== Equus caballus LYZ – lysozyme ==

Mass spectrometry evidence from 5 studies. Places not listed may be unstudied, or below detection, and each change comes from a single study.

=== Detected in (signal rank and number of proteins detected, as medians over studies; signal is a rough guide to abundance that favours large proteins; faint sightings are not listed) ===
- articular cartilage	#54 of 3000 (1 study)
- deep digital flexor tendon	#500 of 3900 (1 study)
- superficial digital flexor tendon	#680 of 4600 (1 study)
- common digital extensor tendon	#1200 of 3800 (1 study)
- endometrium	#1400 of 2000 (1 study)
- left atrium	#2100 of 3800 (2 studies, 1500 to 2800)
- right atrium	#2300 of 3900 (2 studies, 1700 to 2900)
- right ventricle	#3000 of 4600 (1 study)
- left ventricle	#3100 of 4500 (1 study)

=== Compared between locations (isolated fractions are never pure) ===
- Equus caballus; deep digital flexor tendon vs common digital extensor tendon: 3.1x higher (n=19)
- Equus caballus; superficial digital flexor tendon vs common digital extensor tendon: 2.1x higher (n=19)